**A0A1D5PL70 Melanoma cell adhesion molecule, Gallus gallus**

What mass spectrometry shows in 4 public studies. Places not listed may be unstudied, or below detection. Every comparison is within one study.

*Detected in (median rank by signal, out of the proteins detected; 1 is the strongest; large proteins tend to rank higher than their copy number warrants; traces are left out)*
• embryonic fibroblasts [no. 260 of 2300 (1 study)]
• brain [no. 1000 of 6300 (1 study)]
• blood plasma [no. 380 of 660 (1 study)]
• liver [no. 1700 of 5300 (1 study)]